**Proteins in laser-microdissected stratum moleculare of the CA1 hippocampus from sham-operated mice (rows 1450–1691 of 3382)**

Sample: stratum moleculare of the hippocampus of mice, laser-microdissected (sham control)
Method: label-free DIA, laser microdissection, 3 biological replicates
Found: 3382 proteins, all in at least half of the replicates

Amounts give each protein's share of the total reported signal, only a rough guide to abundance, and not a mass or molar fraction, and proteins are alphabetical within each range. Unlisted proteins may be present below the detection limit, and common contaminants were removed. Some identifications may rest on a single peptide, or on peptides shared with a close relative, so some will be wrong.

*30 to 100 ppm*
Abhd16a Phosphatidylserine lipase ABHD16A [Q9Z1Q2]
Abi2 Abl interactor 2 [P62484]
Abl2 Tyrosine-protein kinase ABL2 [Q4JIM5]
Ablim2 Actin-binding LIM protein 2 [Q8BL65]
Acbd6 Acyl-CoA-binding domain-containing protein 6 [Q9D061]
Acp1 Low molecular weight phosphotyrosine protein phosphatase [Q9D358]
Acsf2 Medium-chain acyl-CoA ligase ACSF2, mitochondrial [Q8VCW8]
Adam10 Disintegrin and metalloproteinase domain-containing protein 10 [O35598]
Adam11 Disintegrin and metalloproteinase domain-containing protein 11 [Q9R1V4]
Adcy9 Adenylate cyclase type 9 [P51830]
Adk Adenosine kinase [P55264]
Aldh1a1 Aldehyde dehydrogenase 1A1 [P24549]
Amer2 APC membrane recruitment protein 2 [Q8CCJ4]
Ap3b1 AP-3 complex subunit beta-1 [Q9Z1T1]
Apmap Adipocyte plasma membrane-associated protein [Q9D7N9]
Arhgap39 Rho GTPase-activating protein 39 [P59281]
Arl3 ADP-ribosylation factor-like protein 3 [Q9WUL7]
Atad1 Outer mitochondrial transmembrane helix translocase [Q9D5T0]
Atad3a ATPase family AAA domain-containing protein 3A [Q925I1]
Atcay Caytaxin [Q8BHE3]
Atg3 Ubiquitin-like-conjugating enzyme ATG3 [Q9CPX6]
Atp5f1d ATP synthase F(1) complex subunit delta, mitochondrial [Q9D3D9]
Atp9a Probable phospholipid-transporting ATPase IIA [O70228]
Bcl2l1 Bcl-2-like protein 1 [Q64373]
Begain Brain-enriched guanylate kinase-associated protein [Q68EF6]
Blvra Biliverdin reductase A [Q9CY64]
Btf3l4 Transcription factor BTF3 homolog 4 [Q9CQH7]
Cacna1a Voltage-dependent P/Q-type calcium channel subunit alpha-1A [P97445]
Cacna1e Voltage-dependent R-type calcium channel subunit alpha-1E [Q61290]
Cacnb1 Voltage-dependent L-type calcium channel subunit beta-1 [Q8R3Z5]
Calcoco1 Calcium-binding and coiled-coil domain-containing protein 1 [Q8CGU1]
Camk4 Calcium/calmodulin-dependent protein kinase type IV [P08414]
Camsap3 Calmodulin-regulated spectrin-associated protein 3 [Q80VC9]
Cbs Cystathionine beta-synthase [Q91WT9]
Ccdc127 Coiled-coil domain-containing protein 127 [Q3TC33]
Cdc42bpb Serine/threonine-protein kinase MRCK beta [Q7TT50]
Cdh11 Cadherin-11 [P55288]
Cdip1 Cell death-inducing p53-target protein 1 [Q9DB75]
Cdk14 Cyclin-dependent kinase 14 [O35495]
Cds2 Phosphatidate cytidylyltransferase 2 [Q99L43]
Chgb Secretogranin-1 [P16014]
Chmp2b Charged multivesicular body protein 2b [Q8BJF9]
Chmp6 Charged multivesicular body protein 6 [P0C0A3]
Chp1 Calcineurin B homologous protein 1 [P61022]
Cisd1 CDGSH iron-sulfur domain-containing protein 1 [Q91WS0]
Cldn11 Claudin-11 [Q60771]
Clip1 CAP-Gly domain-containing linker protein 1 [Q922J3]
Coq9 Ubiquinone biosynthesis protein COQ9, mitochondrial [Q8K1Z0]
Cpne4 Copine-4 [Q8BLR2]
Cpt1c Palmitoyl thioesterase CPT1C [Q8BGD5]
Crtac1 Cartilage acidic protein 1 [Q8R555]
Crtc1 CREB-regulated transcription coactivator 1 [Q68ED7]
Cryl1 Lambda-crystallin homolog [Q99KP3]
Csde1 Cold shock domain-containing protein E1 [Q91W50]
Csnk1d Casein kinase I isoform delta [Q9DC28]
Csnk1e Casein kinase I isoform epsilon [Q9JMK2]
Csnk2a1 Casein kinase II subunit alpha [Q60737]
Ctsz Cathepsin Z [Q9WUU7]
Cyld Ubiquitin carboxyl-terminal hydrolase CYLD [Q80TQ2]
Ddi2 Protein DDI1 homolog 2 [A2ADY9]
Dlgap2 Disks large-associated protein 2 [Q8BJ42]
Dlgap4 Disks large-associated protein 4 [B1AZP2]
Dock3 Dedicator of cytokinesis protein 3 [Q8CIQ7]
Dpp3 Dipeptidyl peptidase 3 [Q99KK7]
Dpys Dihydropyrimidinase [Q9EQF5]
Dtd1 D-aminoacyl-tRNA deacylase 1 [Q9DD18]
Dtymk Thymidylate kinase [P97930]
Dusp3 Dual specificity protein phosphatase 3 [Q9D7X3]
Echdc1 Ethylmalonyl-CoA decarboxylase [Q9D9V3]
Efr3b Protein EFR3 homolog B [Q6ZQ18]
Eif2b5 Translation initiation factor eIF2B subunit epsilon [Q8CHW4]
Eif2s3x Eukaryotic translation initiation factor 2 subunit 3, X-linked [Q9Z0N1]
Eif3b Eukaryotic translation initiation factor 3 subunit B [Q8JZQ9]
Eif3f Eukaryotic translation initiation factor 3 subunit F [Q9DCH4]
Elmo2 Engulfment and cell motility protein 2 [Q8BHL5]
Emc10 ER membrane protein complex subunit 10 [Q3TAS6]
Enoph1 Enolase-phosphatase E1 [Q8BGB7]
Exoc1 Exocyst complex component 1 [Q8R3S6]
Exoc4 Exocyst complex component 4 [O35382]
Exoc6b Exocyst complex component 6B [A6H5Z3]
Exoc7 Exocyst complex component 7 [O35250]
Exog Nuclease EXOG, mitochondrial [Q8C163]
Fam131b Protein FAM131B [Q3TY60]
Fam171a2 Protein FAM171A2 [A2A699]
Fbxo41 F-box only protein 41 [Q6NS60]
Fech Ferrochelatase, mitochondrial [P22315]
Fkbp1a Peptidyl-prolyl cis-trans isomerase FKBP1A [P26883]
Flad1 FAD synthase [Q8R123]
Flna Filamin-A [Q8BTM8]
Fn3krp Ketosamine-3-kinase [Q8K274]
Gabrb3 Gamma-aminobutyric acid receptor subunit beta-3 [P63080]
Gak Cyclin-G-associated kinase [Q99KY4]
Gart Trifunctional purine biosynthetic protein adenosine-3 [Q64737]
Gas7 Growth arrest-specific protein 7 [Q60780]
Gclc Glutamate--cysteine ligase catalytic subunit [P97494]
Gfra2 GDNF family receptor alpha-2 [O08842]
Gja1 Gap junction alpha-1 protein [P23242]
Gmps GMP synthase [glutamine-hydrolyzing] [Q3THK7]
GOLGA7B Golgin subfamily A member 7B [Q9D428]
Gpx4 Phospholipid hydroperoxide glutathione peroxidase GPX4 [O70325]
Grm7 Metabotropic glutamate receptor 7 [Q68ED2]
H3c1/H3c2 Histone H3.1 [P68433]
Hagh Hydroxyacylglutathione hydrolase, mitochondrial [Q99KB8]
Hnrnpa3 Heterogeneous nuclear ribonucleoprotein A3 [Q8BG05]
Hpcal1 Hippocalcin-like protein 1 [P62748]
Hsd17b12 Very-long-chain 3-oxoacyl-CoA reductase [O70503]
Hspbp1 Hsp70-binding protein 1 [Q99P31]
Htt Huntingtin [P42859]
Hycc2 Hyccin 2 [Q8C729]
Ica1 Islet cell autoantigen 1 [P97411]
Iglon5 IgLON family member 5 [Q8HW98]
Impdh2 Inosine-5'-monophosphate dehydrogenase 2 [P24547]
Inpp1 Inositol polyphosphate 1-phosphatase [P49442]
Inpp4a Inositol polyphosphate-4-phosphatase type I A [Q9EPW0]
Isca2 Iron-sulfur cluster assembly 2 homolog, mitochondrial [Q9DCB8]
Kcnma1 Calcium-activated potassium channel subunit alpha-1 [Q08460]
Kctd16 BTB/POZ domain-containing protein KCTD16 [Q5DTY9]
Kifbp KIF-binding protein [Q6ZPU9]
Klc1 Kinesin light chain 1 [O88447]
Ksr1 Kinase suppressor of Ras 1 [Q61097]
Lmna Prelamin-A/C [P48678]
Lrrc57 Leucine-rich repeat-containing protein 57 [Q9D1G5]
Lypla1 Acyl-protein thioesterase 1 [P97823]
Lysmd2 LysM and putative peptidoglycan-binding domain-containing protein 2 [Q9D7V2]
Maob Amine oxidase [flavin-containing] B [Q8BW75]
Map7d1 MAP7 domain-containing protein 1 [A2AJI0]
Marcksl1 MARCKS-related protein [P28667]
Mark1 Serine/threonine-protein kinase MARK1 [Q8VHJ5]
Mark4 MAP/microtubule affinity-regulating kinase 4 [Q8CIP4]
Mat2a S-adenosylmethionine synthase isoform type-2 [Q3THS6]
Megf9 Multiple epidermal growth factor-like domains protein 9 [Q8BH27]
Mff Mitochondrial fission factor [Q6PCP5]
Mfn2 Mitofusin-2 [Q80U63]
Mri1 Methylthioribose-1-phosphate isomerase [Q9CQT1]
Mrps24 Small ribosomal subunit protein uS3m [Q9CQV5]
Msn Moesin [P26041]
Nampt Nicotinamide phosphoribosyltransferase [Q99KQ4]
Nap1l1 Nucleosome assembly protein 1-like 1 [P28656]
Ncam2 Neural cell adhesion molecule 2 [O35136]
Nceh1 Neutral cholesterol ester hydrolase 1 [Q8BLF1]
Ncl Nucleolin [P09405]
Ncs1 Neuronal calcium sensor 1 [Q8BNY6]
Ndufv2 NADH dehydrogenase [ubiquinone] flavoprotein 2, mitochondrial [Q9D6J6]
Nit1 Deaminated glutathione amidase [Q8VDK1]
Nme2 Nucleoside diphosphate kinase B [Q01768]
Nnt NAD(P) transhydrogenase, mitochondrial [Q61941]
Ntrk2 BDNF/NT-3 growth factors receptor [P15209]
Nudcd3 NudC domain-containing protein 3 [Q8R1N4]
Nudt3 Diphosphoinositol polyphosphate phosphohydrolase 1 [Q9JI46]
Pakap PALM2-AKAP2 fusion protein [O54931]
Pdcd6 Programmed cell death protein 6 [P12815]
Pdk1 [Pyruvate dehydrogenase (acetyl-transferring)] kinase isozyme 1, mitochondrial [Q8BFP9]
Pepd Xaa-Pro dipeptidase [Q11136]
Pgd 6-phosphogluconate dehydrogenase, decarboxylating [Q9DCD0]
Picalm Phosphatidylinositol-binding clathrin assembly protein [Q7M6Y3]
Pithd1 PITH domain-containing protein 1 [Q8BWR2]
Plcl2 Inactive phospholipase C-like protein 2 [Q8K394]
Pnp Purine nucleoside phosphorylase [P23492]
Pnpo Pyridoxine-5'-phosphate oxidase [Q91XF0]
Ppp1r1a Protein phosphatase 1 regulatory subunit 1A [Q9ERT9]
Ppp1r21 Protein phosphatase 1 regulatory subunit 21 [Q3TDD9]
Ppp2r2d Serine/threonine-protein phosphatase 2A 55 kDa regulatory subunit B delta isoform [Q925E7]
Ppp5c Serine/threonine-protein phosphatase 5 [Q60676]
Ppp6r2 Serine/threonine-protein phosphatase 6 regulatory subunit 2 [Q8R3Q2]
Prkar1a cAMP-dependent protein kinase type I-alpha regulatory subunit [Q9DBC7]
Prkar2b cAMP-dependent protein kinase type II-beta regulatory subunit [P31324]
Prxl2a Peroxiredoxin-like 2A [Q9CYH2]
Psmc6 26S proteasome regulatory subunit 10B [P62334]
Psmd1 26S proteasome non-ATPase regulatory subunit 1 [Q3TXS7]
Psmd2 26S proteasome non-ATPase regulatory subunit 2 [Q8VDM4]
Psme2 Proteasome activator complex subunit 2 [P97372]
Ptpmt1 Phosphatidylglycerophosphatase and protein-tyrosine phosphatase 1 [Q66GT5]
Ptrhd1 Putative peptidyl-tRNA hydrolase PTRHD1 [D3Z4S3]
Pts 6-pyruvoyl tetrahydrobiopterin synthase [Q9R1Z7]
Purb Transcriptional regulator protein Pur-beta [O35295]
Qki KH domain-containing RNA-binding protein QKI [Q9QYS9]
Rab10 Ras-related protein Rab-10 [P61027]
Rab21 Ras-related protein Rab-21 [P35282]
Rab22a Ras-related protein Rab-22A [P35285]
Rab23 Ras-related protein Rab-23 [P35288]
Rack1 Small ribosomal subunit protein RACK1 [P68040]
Rnpep Aminopeptidase B [Q8VCT3]
Rpl10 Large ribosomal subunit protein uL16 [Q6ZWV3]
Rpl17 Large ribosomal subunit protein uL22 [Q9CPR4]
Rpl24 Large ribosomal subunit protein eL24 [Q8BP67]
Rpl28 Large ribosomal subunit protein eL28 [P41105]
Rpl30 Large ribosomal subunit protein eL30 [P62889]
Rpl31 Large ribosomal subunit protein eL31 [P62900]
Rps20 Small ribosomal subunit protein uS10 [P60867]
Rps5 Small ribosomal subunit protein uS7 [P97461]
Rtn4rl2 Reticulon-4 receptor-like 2 [Q7M6Z0]
Ruvbl2 RuvB-like 2 [Q9WTM5]
Scg5 Neuroendocrine protein 7B2 [P12961]
Scn2b Sodium channel regulatory subunit beta-2 [Q56A07]
Sec31a Protein transport protein Sec31A [Q3UPL0]
Septin2 Septin-2 [P42208]
Serpinb6 Serpin B6 [Q60854]
Sgtb Small glutamine-rich tetratricopeptide repeat-containing protein beta [Q8VD33]
Sik3 Serine/threonine-protein kinase SIK3 [Q6P4S6]
Sirt5 NAD-dependent protein deacylase sirtuin-5, mitochondrial [Q8K2C6]
Snap29 Synaptosomal-associated protein 29 [Q9ERB0]
Snph Syntaphilin [Q80U23]
Snx4 Sorting nexin-4 [Q91YJ2]
Sorbs1 Sorbin and SH3 domain-containing protein 1 [Q62417]
Sord Sorbitol dehydrogenase [Q64442]
Sort1 Sortilin [Q6PHU5]
Spag9 C-Jun-amino-terminal kinase-interacting protein 4 [Q58A65]
Srr Serine racemase [Q9QZX7]
Srsf4 Serine/arginine-rich splicing factor 4 [Q8VE97]
Stk24 Serine/threonine-protein kinase 24 [Q99KH8]
Strap Serine-threonine kinase receptor-associated protein [Q9Z1Z2]
Strip2 Striatin-interacting proteins 2 [Q8C9H6]
Stx16 Syntaxin-16 [Q8BVI5]
Sult4a1 Sulfotransferase 4A1 [P63046]
Tagln2 Transgelin-2 [Q9WVA4]
Taldo1 Transaldolase [Q93092]
Taok1 Serine/threonine-protein kinase TAO1 [Q5F2E8]
Them6 Protein THEM6 [Q80ZW2]
Timm10b Mitochondrial import inner membrane translocase subunit Tim10 B [Q9WV96]
Tmem65 Transmembrane protein 65 [Q4VAE3]
Tnpo2 Transportin-2 [Q99LG2]
Trap1 Heat shock protein 75 kDa, mitochondrial [Q9CQN1]
Trappc6b Trafficking protein particle complex subunit 6B [Q9D289]
Trio Triple functional domain protein [Q0KL02]
Tsg101 Tumor susceptibility gene 101 protein [Q61187]
Ttc7b Tetratricopeptide repeat protein 7B [E9Q6P5]
Tubg1 Tubulin gamma-1 chain [P83887]
Txndc17 Thioredoxin domain-containing protein 17 [Q9CQM5]
Ube2i SUMO-conjugating enzyme UBC9 [P63280]
Ube3a Ubiquitin-protein ligase E3A [O08759]
Ubr4 E3 ubiquitin-protein ligase UBR4 [A2AN08]
Ufm1 Ubiquitin-fold modifier 1 [P61961]
Usp14 Ubiquitin carboxyl-terminal hydrolase 14 [Q9JMA1]
Usp9x Ubiquitin carboxyl-terminal hydrolase 9X [P70398]
Vamp7 Vesicle-associated membrane protein 7 [P70280]
Vps51 Vacuolar protein sorting-associated protein 51 homolog [Q3UVL4]
Vti1a Vesicle transport through interaction with t-SNAREs homolog 1A [O89116]
Wars1 Tryptophan--tRNA ligase, cytoplasmic [P32921]
Wdr48 WD repeat-containing protein 48 [Q8BH57]
Wdr77 Methylosome protein WDR77 [Q99J09]
Xpnpep1 Xaa-Pro aminopeptidase 1 [Q6P1B1]
Xpo7 Exportin-7 [Q9EPK7]